## Malate dehydrogenase, cytoplasmic (MDH1), Felis catus [Q7YRU4]

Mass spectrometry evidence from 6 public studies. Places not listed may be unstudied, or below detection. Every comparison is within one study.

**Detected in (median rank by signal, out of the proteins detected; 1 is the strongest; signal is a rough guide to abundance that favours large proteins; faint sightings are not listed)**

oocytes; #56 of 3200 (1 study)
heart; #31 of 530 (1 study)
skeletal muscle; #73 of 2100 (1 study)
brain; #66 of 1300 (1 study)
renal cortex; #150 of 2600 (1 study)
renal medulla; #150 of 2400 (1 study)
adipose tissue; #230 of 350 (1 study)
connective tissue; #550 of 1800 (1 study)
blood serum; #750 of 1600 (1 study)